## Neurospora crassa NCU03799 – Pre-mRNA-processing protein 45

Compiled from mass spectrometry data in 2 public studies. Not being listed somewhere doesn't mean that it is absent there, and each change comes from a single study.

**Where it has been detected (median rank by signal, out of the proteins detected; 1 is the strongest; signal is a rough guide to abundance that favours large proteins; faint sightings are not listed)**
- conidia; #1700 of 3600 (1 study)
- mycelium; #1800 of 3600 (1 study)
- cultured cells; #2300 of 3600 (1 study)